**Ube3d – E3 ubiquitin-protein ligase E3D, Mus musculus**

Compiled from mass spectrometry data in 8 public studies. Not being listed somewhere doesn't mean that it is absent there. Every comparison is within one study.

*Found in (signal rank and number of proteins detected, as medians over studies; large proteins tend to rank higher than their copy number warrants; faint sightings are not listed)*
- T-cell blasts: #2300 of 4100 (1 study)
- IMG microglial cells: #4500 of 8300 (1 study)
- mini-oocytes: #3900 of 6000 (1 study)
- MIN6 cells: #4700 of 8300 (1 study)
- Hepa 1-6 cells: #5400 of 7800 (1 study)

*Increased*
- activated vs naive, in primary B cells from mouse lymph nodes: quantified only in Activated control (n=3)
- CD3/CD28 stimulation for 48 h vs not stimulated, Foxk1 knockout, in CD8+ T cells from wild-type mice: 1.7-fold (n=4)

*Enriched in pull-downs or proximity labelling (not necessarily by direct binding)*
- LysoTag lysosome IP vs mock IP, wild-type VPS35, in anti-HA pull-downs from immortalized mouse embryonic fibroblasts: quantified only in WT lysosome IP (n=6)

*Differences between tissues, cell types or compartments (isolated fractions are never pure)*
- TIS vs parental cell lysate, in Mus musculus T-cell blasts: 1.9-fold higher (n=3)
- exosomes vs parental cell lysate, in Mus musculus T-cell blasts: 2.3-fold higher (n=3)